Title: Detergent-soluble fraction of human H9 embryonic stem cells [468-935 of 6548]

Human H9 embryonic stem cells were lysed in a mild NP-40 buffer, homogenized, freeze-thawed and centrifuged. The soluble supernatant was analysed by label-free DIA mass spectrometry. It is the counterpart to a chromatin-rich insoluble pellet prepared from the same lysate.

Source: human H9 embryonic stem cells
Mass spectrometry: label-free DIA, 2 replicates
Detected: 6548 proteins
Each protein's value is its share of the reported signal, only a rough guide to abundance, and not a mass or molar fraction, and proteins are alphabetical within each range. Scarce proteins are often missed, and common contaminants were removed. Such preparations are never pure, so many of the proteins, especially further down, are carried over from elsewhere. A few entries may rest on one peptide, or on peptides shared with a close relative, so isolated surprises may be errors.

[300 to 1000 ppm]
Alanine--tRNA ligase, cytoplasmic (AARS1)
3-ketoacyl-CoA thiolase, mitochondrial (ACAA2)
Annexin A2 (ANXA2)
ADP-ribosylation factor 4 (ARF4)
Rho GDP-dissociation inhibitor 1 (ARHGDIA)
ADP-ribosylation factor-like protein 6-interacting protein 1 (ARL6IP1)
ATP synthase peripheral stalk subunit b, mitochondrial (ATP5PB)
Transcription factor BTF3 (BTF3)
Multifunctional protein CAD (CAD)
F-actin-capping protein subunit beta (CAPZB)
Cystathionine beta-synthase (CBS)
Hsp90 co-chaperone Cdc37 (CDC37)
Cadherin-1 (CDH1)
Cyclin-dependent kinase 1 (CDK1)
CUGBP Elav-like family member 1 (CELF1)
Calponin-3 (CNN3)
Protein canopy homolog 2 (CNPY2)
Cytochrome c oxidase subunit 6B1 (COX6B1)
Cold shock domain-containing protein E1 (CSDE1)
Catenin alpha-1 (CTNNA1)
Protein CutA (CUTA)
Cytochrome P450 2S1 (CYP2S1)
D-dopachrome decarboxylase (DDT)
7-dehydrocholesterol reductase (DHCR7)
Dihydrolipoyl dehydrogenase, mitochondrial (DLD)
DnaJ homolog subfamily A member 1 (DNAJA1)
Endothelial differentiation-related factor 1 (EDF1)
Eukaryotic translation initiation factor 2 subunit 1 (EIF2S1)
Eukaryotic translation initiation factor 3 subunit E (EIF3E)
Eukaryotic translation initiation factor 6 (EIF6)
Acyl-CoA 6-desaturase (FADS2)
Lactoylglutathione lyase (GLO1)
Glutamate dehydrogenase 1, mitochondrial (GLUD1)
Guanine nucleotide-binding protein G(I)/G(S)/G(T) subunit beta-1 (GNB1)
GrpE protein homolog 1, mitochondrial (GRPEL1)
General transcription factor II-I (GTF2I)
Histone H3-7 (H3-7)
Hydroxyacyl-coenzyme A dehydrogenase, mitochondrial (HADH)
Trifunctional enzyme subunit alpha, mitochondrial (HADHA)
Hyaluronan synthase 1 (HAS1)
Histone deacetylase 2 (HDAC2)
Adenosine 5'-monophosphoramidase HINT1 (HINT1)
Heterogeneous nuclear ribonucleoprotein F (HNRNPF)
3-hydroxyacyl-CoA dehydrogenase type-2 (HSD17B10)
Heat shock 70 kDa protein 1-like (HSPA1L)
Importin-7 (IPO7)
Jupiter microtubule associated homolog 1 (JPT1)
Lysine--tRNA ligase (KARS1)
Keratin, type I cytoskeletal 19 (KRT19)
Leucine--tRNA ligase, cytoplasmic (LARS1)
U6 snRNA-associated Sm-like protein LSm3 (LSM3)
DNA replication licensing factor MCM2 (MCM2)
DNA replication licensing factor MCM6 (MCM6)
Lactadherin (MFGE8)
Ubiquitin-like protein NEDD8 (NEDD8)
Na(+)/H(+) exchange regulatory cofactor NHE-RF1 (NHERF1)
NPC intracellular cholesterol transporter 2 (NPC2)
RNA cytosine C(5)-methyltransferase NSUN2 (NSUN2)
Cleavage and polyadenylation specificity factor subunit 5 (NUDT21)
Proliferation-associated protein 2G4 (PA2G4)
Platelet-activating factor acetylhydrolase IB subunit alpha2 (PAFAH1B2)
28 kDa heat- and acid-stable phosphoprotein (PDAP1)
Programmed cell death protein 5 (PDCD5)
Pyruvate dehydrogenase E1 component subunit alpha, somatic form, mitochondrial (PDHA1)
PIH1 domain-containing protein 1 (PIH1D1)
Inorganic pyrophosphatase (PPA1)
Serine/threonine-protein phosphatase PP1-alpha catalytic subunit (PPP1CA)
Serine/threonine-protein phosphatase 2A catalytic subunit beta isoform (PPP2CB)
Protein arginine N-methyltransferase 1 (PRMT1)
Proteasome subunit alpha type-2 (PSMA2)
Proteasome subunit alpha type-4 (PSMA4)
Proteasome subunit alpha type-7 (PSMA7)
Proteasome subunit beta type-1 (PSMB1)
26S proteasome regulatory subunit 6A (PSMC3)
26S proteasome regulatory subunit 10B (PSMC6)
26S proteasome non-ATPase regulatory subunit 11 (PSMD11)
Paraspeckle component 1 (PSPC1)
Ras-related protein Rab-13 (RAB13)
Ras-related protein Rab-18 (RAB18)
Ran GTPase-activating protein 1 (RANGAP1)
Arginine--tRNA ligase, cytoplasmic (RARS1)
Histone-binding protein RBBP7 (RBBP7)
RNA-binding motif protein, X chromosome (RBMX)
Regulator of chromosome condensation (RCC1)
Reticulocalbin-2 (RCN2)
Large ribosomal subunit protein eL42 (RPL36A)
Ribosome-binding protein 1 (RRBP1)
Ribosomal L1 domain-containing protein 1 (RSL1D1)
RuvB-like 1 (RUVBL1)
RuvB-like 2 (RUVBL2)
SAP domain-containing ribonucleoprotein (SARNP)
Septin-2 (SEPTIN2)
Splicing factor 3A subunit 3 (SF3A3)
SWI/SNF complex subunit SMARCC1 (SMARCC1)
U1 small nuclear ribonucleoprotein C (SNRPC)
Small nuclear ribonucleoprotein F (SNRPF)
Spectrin alpha chain, non-erythrocytic 1 (SPTAN1)
Signal recognition particle subunit SRP72 (SRP72)
Serine/arginine repetitive matrix protein 2 (SRRM2)
Serine/arginine-rich splicing factor 6 (SRSF6)
Translocon-associated protein subunit delta (SSR4)
Transmembrane protein 33 (TMEM33)
Thioredoxin-related transmembrane protein 1 (TMX1)
Thioredoxin domain-containing protein 12 (TXNDC12)
Splicing factor U2AF 35 kDa subunit (U2AF1)
(E3-independent) E2 ubiquitin-conjugating enzyme (UBE2O)
Cytochrome b-c1 complex subunit 6, mitochondrial (UQCRH)
Tryptophan--tRNA ligase, cytoplasmic (WARS1)
WD repeat-containing protein 1 (WDR1)
Exportin-1 (XPO1)
5'-3' exoribonuclease 2 (XRN2)
14-3-3 protein eta (YWHAH)
Zyxin (ZYX)

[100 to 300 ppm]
Alpha-aminoadipic semialdehyde synthase, mitochondrial (AASS)
ATP-binding cassette sub-family E member 1 (ABCE1)
ATP-binding cassette sub-family F member 1 (ABCF1)
Costars family protein ABRACL (ABRACL)
Acetyl-CoA acetyltransferase, mitochondrial (ACAT1)
Acetyl-CoA acetyltransferase, cytosolic (ACAT2)
Cytosolic acyl coenzyme A thioester hydrolase (ACOT7)
Low molecular weight phosphotyrosine protein phosphatase (ACP1)
Actin-related protein 3 (ACTR3)
Double-stranded RNA-specific adenosine deaminase (ADAR)
Beta-adducin (ADD2)
Alcohol dehydrogenase class-3 (ADH5)
Adenylosuccinate synthetase isozyme 2 (ADSS2)
Apoptosis-inducing factor 1, mitochondrial (AIFM1)
Aminoacyl tRNA synthase complex-interacting multifunctional protein 2 (AIMP2)
Adenylate kinase 2, mitochondrial (AK2)
Adenylate kinase 4, mitochondrial (AK4)
A-kinase anchor protein 12 (AKAP12)
Aldo-keto reductase family 1 member B1 (AKR1B1)
Aldehyde dehydrogenase X, mitochondrial (ALDH1B1)
Alpha-aminoadipic semialdehyde dehydrogenase (ALDH7A1)
Alkaline phosphatase, tissue-nonspecific isozyme (ALPL)
Acidic leucine-rich nuclear phosphoprotein 32 family member E (ANP32E)
Annexin A6 (ANXA6)
AP-2 complex subunit beta (AP2B1)
AP-2 complex subunit mu (AP2M1)
Acylamino-acid-releasing enzyme (APEH)
Adipocyte plasma membrane-associated protein (APMAP)
Adenine phosphoribosyltransferase (APRT)
ADP-ribosylation factor 1 (ARF1)
Actin-related protein 2/3 complex subunit 5 (ARPC5)
Asparagine synthetase [glutamine-hydrolyzing] (ASNS)
ATPase family AAA domain-containing protein 3B (ATAD3B)
Sarcoplasmic/endoplasmic reticulum calcium ATPase 2 (ATP2A2)
ATP synthase F(0) complex subunit f, mitochondrial (ATP5MF)
V-type proton ATPase subunit d 1 (ATP6V0D1)
V-type proton ATPase catalytic subunit A (ATP6V1A)
BRCA2 and CDKN1A-interacting protein (BCCIP)
BolA-like protein 2 (BOLA2)
Transcription factor BTF3 homolog 4 (BTF3L4)
eIF5-mimic protein 2 (BZW1)
Calcyclin-binding protein (CACYBP)
Caldesmon (CALD1)
Cullin-associated NEDD8-dissociated protein 1 (CAND1)
Coiled-coil domain-containing protein 124 (CCDC124)
CD63 antigen (CD63)
CD9 antigen (CD9)
Probable cytosolic iron-sulfur protein assembly protein CIAO1 (CIAO1)
Cytoskeleton-associated protein 4 (CKAP4)
Chloride intracellular channel protein 4 (CLIC4)
Clustered mitochondria protein homolog (CLUH)
Protein cornichon homolog 4 (CNIH4)
Cytochrome c oxidase subunit 6C (COX6C)
Probable serine carboxypeptidase CPVL (CPVL)
Rootletin (CROCC)
Casein kinase II subunit alpha (CSNK2A1)
Casein kinase II subunit beta (CSNK2B)
C-terminal-binding protein 2 (CTBP2)
Catenin beta-1 (CTNNB1)
Catenin delta-1 (CTNND1)
CTP synthase 1 (CTPS1)
Src substrate cortactin (CTTN)
Cytochrome b5 (CYB5A)
NADH-cytochrome b5 reductase 3 (CYB5R3)
Cytochrome c1, heme protein, mitochondrial (CYC1)
Lanosterol 14-alpha demethylase (CYP51A1)
CXXC motif containing zinc binding protein (CZIB)
DAZ-associated protein 1 (DAZAP1)
ATP-dependent RNA helicase DDX1 (DDX1)
Probable ATP-dependent RNA helicase DDX10 (DDX10)
Probable ATP-dependent RNA helicase DDX6 (DDX6)
Protein DEK (DEK)
Delta(24)-sterol reductase (DHCR24)
Dihydrolipoyllysine-residue succinyltransferase component of 2-oxoglutarate dehydrogenase complex, mitochondrial (DLST)
DnaJ homolog subfamily A member 2 (DNAJA2)
DnaJ homolog subfamily B member 6 (DNAJB6)
DnaJ homolog subfamily C member 8 (DNAJC8)
Developmentally-regulated GTP-binding protein 1 (DRG1)
Cytoplasmic dynein 1 heavy chain 1 (DYNC1H1)
Dynein light chain 1, cytoplasmic (DYNLL1)
Dynein light chain 2, cytoplasmic (DYNLL2)
Enoyl-CoA hydratase, mitochondrial (ECHS1)
Enoyl-CoA delta isomerase 1, mitochondrial (ECI1)
116 kDa U5 small nuclear ribonucleoprotein component (EFTUD2)
Eukaryotic translation initiation factor 2 subunit 2 (EIF2S2)
Eukaryotic translation initiation factor 2 subunit 3 (EIF2S3)
Eukaryotic translation initiation factor 3 subunit D (EIF3D)
Eukaryotic translation initiation factor 3 subunit G (EIF3G)
Eukaryotic translation initiation factor 3 subunit I (EIF3I)
Eukaryotic translation initiation factor 3 subunit L (EIF3L)
Eukaryotic translation initiation factor 4E (EIF4E)
Eukaryotic translation initiation factor 4 gamma 2 (EIF4G2)
Eukaryotic translation initiation factor 5 (EIF5)
Eukaryotic translation initiation factor 5B (EIF5B)
Alpha-endosulfine (ENSA)
Epithelial cell adhesion molecule (EPCAM)
Bifunctional glutamate/proline--tRNA ligase (EPRS1)
Erlin-2 (ERLIN2)
Extended synaptotagmin-1 (ESYT1)
Eukaryotic peptide chain release factor subunit 1 (ETF1)
Electron transfer flavoprotein subunit alpha, mitochondrial (ETFA)
Electron transfer flavoprotein subunit beta (ETFB)
Protein FAM136A (FAM136A)
Protein FAM162A (FAM162A)
Protein FAM3C (FAM3C)
Phenylalanine--tRNA ligase beta subunit (FARSB)
rRNA 2'-O-methyltransferase fibrillarin (FBL)
Farnesyl pyrophosphate synthase (FDPS)
Flap endonuclease 1 (FEN1)
Fibroblast growth factor 2 (FGF2)
Fumarate hydratase, mitochondrial (FH)
Peptidyl-prolyl cis-trans isomerase FKBP10 (FKBP10)
Peptidyl-prolyl cis-trans isomerase FKBP2 (FKBP2)
Peptidyl-prolyl cis-trans isomerase FKBP4 (FKBP4)
Peptidyl-prolyl cis-trans isomerase FKBP8 (FKBP8)
RNA-binding protein FXR1 (FXR1)
Ras GTPase-activating protein-binding protein 2 (G3BP2)
Trifunctional purine biosynthetic protein adenosine-3 (GART)
Glutamine amidotransferase-like class 1 domain-containing protein 3, mitochondrial (GATD3)
Glycine cleavage system H protein, mitochondrial (GCSH)
Glutamine--fructose-6-phosphate aminotransferase [isomerizing] 1 (GFPT1)
Glyoxalase domain-containing protein 4 (GLOD4)
Glutaredoxin-3 (GLRX3)
Glutaredoxin-related protein 5, mitochondrial (GLRX5)
Guanine nucleotide-binding protein G(i) subunit alpha-2 (GNAI2)
G-rich sequence factor 1 (GRSF1)
Trifunctional enzyme subunit beta, mitochondrial (HADHB)
Histone acetyltransferase type B catalytic subunit (HAT1)
Host cell factor 1 (HCFC1)
Hepatoma-derived growth factor (HDGF)
HLA class I histocompatibility antigen, A alpha chain (HLA-A)
Signal peptide peptidase (HM13)
High mobility group protein HMG-I/HMG-Y (HMGA1)
Heme oxygenase 1 (HMOX1)
Heterogeneous nuclear ribonucleoprotein U-like protein 1 (HNRNPUL1)
Heterogeneous nuclear ribonucleoprotein U-like protein 2 (HNRNPUL2)
Hypoxanthine-guanine phosphoribosyltransferase (HPRT1)
Very-long-chain 3-oxoacyl-CoA reductase (HSD17B12)
Putative heat shock protein HSP 90-beta 4 (HSP90AB4P)
Heat shock protein beta-1 (HSPB1)
Heat shock protein 105 kDa (HSPH1)
Isoleucine--tRNA ligase, cytoplasmic (IARS1)
Isocitrate dehydrogenase [NADP], mitochondrial (IDH2)
Insulin-like growth factor 2 mRNA-binding protein 2 (IGF2BP2)
Insulin-like growth factor 2 mRNA-binding protein 3 (IGF2BP3)
Integrin beta-1 (ITGB1)
Jupiter microtubule associated homolog 2 (JPT2)
Junction plakoglobin (JUP)
Kinesin-like protein KIF2C (KIF2C)
Cytosol aminopeptidase (LAP3)
La-related protein 1 (LARP1)
Protein lin-7 homolog C (LIN7C)
Vesicular integral-membrane protein VIP36 (LMAN2)
Lamin-B1 (LMNB1)
Lon protease homolog, mitochondrial (LONP1)
Lysophosphatidylcholine acyltransferase 1 (LPCAT1)
Leucine-rich repeat-containing protein 47 (LRRC47)
U6 snRNA-associated Sm-like protein LSm4 (LSM4)
Leukotriene A-4 hydrolase (LTA4H)
Putative RNA-binding protein Luc7-like 1 (LUC7L)
Cell growth-regulating nucleolar protein (LYAR)
Acyl-protein thioesterase 2 (LYPLA2)
Microtubule-associated protein RP/EB family member 1 (MAPRE1)
Methionine--tRNA ligase, cytoplasmic (MARS1)
RNA N(6)-adenosine-methyltransferase METTL16 (METTL16)
Mitofusin-2 (MFN2)
Large ribosomal subunit protein bL19m (MRPL19)
Small ribosomal subunit protein mS23 (MRPS23)
Small ribosomal subunit protein bS1m (MRPS28)
DNA mismatch repair protein Msh2 (MSH2)
DNA mismatch repair protein Msh6 (MSH6)
S-methyl-5'-thioadenosine phosphorylase (MTAP)
Mitochondrial carrier homolog 2 (MTCH2)
Monofunctional C1-tetrahydrofolate synthase, mitochondrial (MTHFD1L)
Bifunctional methylenetetrahydrofolate dehydrogenase/cyclohydrolase, mitochondrial (MTHFD2)
Myotrophin (MTPN)
Myb-binding protein 1A (MYBBP1A)
MYG1 exonuclease (MYG1)
Myosin light chain 1/3, skeletal muscle isoform (MYL1)
Myosin regulatory light polypeptide 9 (MYL9)
N-alpha-acetyltransferase 15, NatA auxiliary subunit (NAA15)
Nicotinamide phosphoribosyltransferase (NAMPT)
RNA cytidine acetyltransferase (NAT10)
Acyl carrier protein, mitochondrial (NDUFAB1)
NADH dehydrogenase [ubiquinone] 1 beta subcomplex subunit 11, mitochondrial (NDUFB11)
NADH dehydrogenase [ubiquinone] iron-sulfur protein 3, mitochondrial (NDUFS3)
Nestin (NES)
Protein NipSnap homolog 1 (NIPSNAP1)
Neuroligin-4, X-linked (NLGN4X)
Neurolysin, mitochondrial (NLN)
Nucleolar complex protein 2 homolog (NOC2L)
Polynucleotide 5'-hydroxyl-kinase NOL9 (NOL9)
BOS complex subunit NOMO1 (NOMO1)
28S rRNA (cytosine(4447)-C(5))-methyltransferase (NOP2)
Puromycin-sensitive aminopeptidase (NPEPPS)
Sterol-4-alpha-carboxylate 3-dehydrogenase, decarboxylating (NSDHL)
Nucleobindin-1 (NUCB1)
Nuclear mitotic apparatus protein 1 (NUMA1)
2-oxoglutarate dehydrogenase complex component E1 (OGDH)
Mitochondrial inner membrane protein OXA1L (OXA1L)
Prolyl 3-hydroxylase 1 (P3H1)
Platelet-activating factor acetylhydrolase IB subunit alpha1 (PAFAH1B3)
Poly [ADP-ribose] polymerase 1 (PARP1)
Poly(rC)-binding protein 3 (PCBP3)
Phosphoenolpyruvate carboxykinase [GTP], mitochondrial (PCK2)
PDZ and LIM domain protein 1 (PDLIM1)
Phosphoribosylformylglycinamidine synthase (PFAS)
Prefoldin subunit 2 (PFDN2)
Prefoldin subunit 6 (PFDN6)
Profilin-2 (PFN2)
Serine/threonine-protein phosphatase PGAM5, mitochondrial (PGAM5)
5'-3' exonuclease PLD3 (PLD3)
Mitochondrial-processing peptidase subunit alpha (PMPCA)
Purine nucleoside phosphorylase (PNP)
Serine/threonine-protein phosphatase PP1-gamma catalytic subunit (PPP1CC)
Serine/threonine-protein phosphatase 2A catalytic subunit alpha isoform (PPP2CA)
Pre-mRNA-processing factor 19 (PRPF19)
Pre-mRNA-processing factor 6 (PRPF6)
Pre-mRNA-processing-splicing factor 8 (PRPF8)
PC4 and SFRS1-interacting protein (PSIP1)
Proteasome subunit alpha type-3 (PSMA3)
Proteasome subunit alpha type-6 (PSMA6)
Proteasome subunit beta type-6 (PSMB6)
26S proteasome regulatory subunit 4 (PSMC1)
26S proteasome regulatory subunit 7 (PSMC2)
26S proteasome regulatory subunit 8 (PSMC5)
26S proteasome non-ATPase regulatory subunit 1 (PSMD1)
26S proteasome non-ATPase regulatory subunit 12 (PSMD12)
26S proteasome non-ATPase regulatory subunit 2 (PSMD2)
26S proteasome non-ATPase regulatory subunit 4 (PSMD4)
26S proteasome non-ATPase regulatory subunit 6 (PSMD6)
Proteasome activator complex subunit 1 (PSME1)
Proteasome activator complex subunit 3 (PSME3)
Tyrosine-protein phosphatase non-receptor type 11 (PTPN11)
Pyrroline-5-carboxylate reductase 2 (PYCR2)
Ras-related protein Rab-14 (RAB14)
Ras-related protein Rab-2A (RAB2A)
Ras-related protein Rab-5A (RAB5A)
Ras-related protein Rab-5C (RAB5C)
Ras-related protein Rab-6A (RAB6A)
UV excision repair protein RAD23 homolog B (RAD23B)
RNA-binding protein Raly (RALY)
RNA-binding protein 14 (RBM14)
RNA-binding protein 25 (RBM25)
RNA-binding protein 3 (RBM3)
RNA-binding protein 39 (RBM39)
RNA-binding protein 4 (RBM4)
RNA-binding protein with multiple splicing (RBPMS)
RNA-binding protein with serine-rich domain 1 (RNPS1)
Large ribosomal subunit protein eL43 (RPL37A)
Large ribosomal subunit protein eL38 (RPL38)
Dolichyl-diphosphooligosaccharide--protein glycosyltransferase subunit 2 (RPN2)
Small ribosomal subunit protein uS12 (RPS23)
Small ribosomal subunit protein uS14 (RPS29)
Ras-related protein R-Ras2 (RRAS2)
RNA-splicing ligase RtcB homolog (RTCB)
RNA transcription, translation and transport factor protein (RTRAF)
SUMO-activating enzyme subunit 1 (SAE1)
Scaffold attachment factor B2 (SAFB2)
Histone deacetylase complex subunit SAP18 (SAP18)
Serine--tRNA ligase, cytoplasmic (SARS1)
Stearoyl-CoA desaturase (SCD)
Succinate dehydrogenase [ubiquinone] iron-sulfur subunit, mitochondrial (SDHB)
Ethanolaminephosphotransferase 1 (SELENOI)
Septin-11 (SEPTIN11)
Septin-9 (SEPTIN9)
Splicing factor 1 (SF1)
Splicing factor 3A subunit 1 (SF3A1)
Splicing factor 3A subunit 2 (SF3A2)
Splicing factor 3B subunit 1 (SF3B1)
Splicing factor 3B subunit 2 (SF3B2)
Splicing factor 3B subunit 3 (SF3B3)
Splicing factor 3B subunit 6 (SF3B6)
Sideroflexin-1 (SFXN1)
S-phase kinase-associated protein 1 (SKP1)
Tricarboxylate transport protein, mitochondrial (SLC25A1)
Electrogenic aspartate/glutamate antiporter SLC25A13, mitochondrial (SLC25A13)
Equilibrative nucleoside transporter 1 (SLC29A1)
Cationic amino acid transporter 3 (SLC7A3)
U5 small nuclear ribonucleoprotein 200 kDa helicase (SNRNP200)
U2 small nuclear ribonucleoprotein A' (SNRPA1)
Small nuclear ribonucleoprotein-associated proteins B and B' (SNRPB)
Small nuclear ribonucleoprotein Sm D1 (SNRPD1)
Small nuclear ribonucleoprotein Sm D3 (SNRPD3)
Small nuclear ribonucleoprotein G (SNRPG)
Superoxide dismutase [Mn], mitochondrial (SOD2)
SPATS2-like protein (SPATS2L)
Signal peptidase complex subunit 2 (SPCS2)
Signal peptidase complex subunit 3 (SPCS3)
Spectrin beta chain, non-erythrocytic 1 (SPTBN1)
Serine palmitoyltransferase 1 (SPTLC1)
Sorcin (SRI)
Spermidine synthase (SRM)
Signal recognition particle receptor subunit beta (SRPRB)
Serine/arginine-rich splicing factor 5 (SRSF5)
Serine/arginine-rich splicing factor 9 (SRSF9)
Translocon-associated protein subunit alpha (SSR1)
Translocon-associated protein subunit gamma (SSR3)
Serine/threonine-protein kinase 26 (STK26)
Stomatin-like protein 2, mitochondrial (STOML2)
Serine-threonine kinase receptor-associated protein (STRAP)
Syntaxin-7 (STX7)
Protein SGT1 homolog (SUGT1)
Surfeit locus protein 4 (SURF4)
Synaptophysin-like protein 1 (SYPL1)
Transforming acidic coiled-coil-containing protein 3 (TACC3)
Transgelin (TAGLN)
Transgelin-2 (TAGLN2)
TAR DNA-binding protein 43 (TARDBP)
Transcription elongation factor A protein 1 (TCEA1)
Treacle protein (TCOF1)
Very-long-chain enoyl-CoA reductase (TECR)
Thyroid hormone receptor-associated protein 3 (THRAP3)
Nucleolysin TIAR (TIAL1)
Mitochondrial import inner membrane translocase subunit TIM44 (TIMM44)
Mitochondrial import inner membrane translocase subunit Tim8 A (TIMM8A)
Mitochondrial import inner membrane translocase subunit Tim8 B (TIMM8B)
Tight junction protein 2 (TJP2)
Transmembrane 9 superfamily member 2 (TM9SF2)
Transmembrane emp24 domain-containing protein 10 (TMED10)
Voltage-gated monoatomic cation channel TMEM109 (TMEM109)
Transmembrane protein 205 (TMEM205)
Sigma intracellular receptor 2 (TMEM97)
Thioredoxin-related transmembrane protein 2 (TMX2)
Mitochondrial import receptor subunit TOM20 homolog (TOMM20)
Mitochondrial import receptor subunit TOM40 homolog (TOMM40)
Mitochondrial import receptor subunit TOM6 homolog (TOMM6)
Mitochondrial import receptor subunit TOM70 (TOMM70)
Transformer-2 protein homolog beta (TRA2B)
E3 ubiquitin-protein ligase TRIM71 (TRIM71)
Elongation factor Ts, mitochondrial (TSFM)
Tubulin--tyrosine ligase-like protein 12 (TTLL12)
Thioredoxin domain-containing protein 17 (TXNDC17)
Thioredoxin-like protein 1 (TXNL1)
Splicing factor U2AF 65 kDa subunit (U2AF2)
Ubiquitin-associated protein 2-like (UBAP2L)
NEDD8-conjugating enzyme Ubc12 (UBE2M)
Ubiquitin-conjugating enzyme E2 variant 1 (UBE2V1)
Ubiquilin-4 (UBQLN4)
UDP-glucose 6-dehydrogenase (UGDH)
Cytochrome b-c1 complex subunit 7 (UQCRB)
Cytochrome b-c1 complex subunit Rieske, mitochondrial (UQCRFS1)
Uroporphyrinogen decarboxylase (UROD)
Ubiquitin carboxyl-terminal hydrolase 14 (USP14)
Vesicle-associated membrane protein-associated protein A (VAPA)
Vesicle-associated membrane protein-associated protein B/C (VAPB)
Valine--tRNA ligase (VARS1)
Vasodilator-stimulated phosphoprotein (VASP)
Vacuolar protein sorting-associated protein 4B (VPS4B)
Visinin-like protein 1 (VSNL1)
Methylosome protein WDR77 (WDR77)
Tyrosine--tRNA ligase, cytoplasmic (YARS1)
Y-box-binding protein 3 (YBX3)
14-3-3 protein beta/alpha (YWHAB)
BUB3-interacting and GLEBS motif-containing protein ZNF207 (ZNF207)